**Nucleophosmin (LOC106603211), Salmo salar**

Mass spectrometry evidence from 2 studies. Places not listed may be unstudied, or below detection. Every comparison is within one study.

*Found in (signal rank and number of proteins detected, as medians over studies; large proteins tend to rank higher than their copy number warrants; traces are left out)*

pituitary gland | #1200 of 9400 (1 study)
skin mucus | #460 of 860 (1 study)
cerebellum | #1700 of 9300 (1 study)
telencephalon | #3500 of 9700 (1 study)
optic tectum | #4100 of 9400 (1 study)
medulla oblongata | #5500 of 9100 (1 study)